Sus scrofa BHMT2, Betaine--homocysteine S-methyltransferase 2

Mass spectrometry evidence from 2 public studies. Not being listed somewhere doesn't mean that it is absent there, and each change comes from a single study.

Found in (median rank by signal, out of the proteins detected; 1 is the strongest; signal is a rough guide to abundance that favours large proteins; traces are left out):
liver: #280 of 1900 (1 study)

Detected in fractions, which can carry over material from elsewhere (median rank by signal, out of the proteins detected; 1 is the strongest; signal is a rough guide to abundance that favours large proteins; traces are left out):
liver, cytosol: #60 of 1300 (1 study)
liver, microsomes: #240 of 1800 (1 study)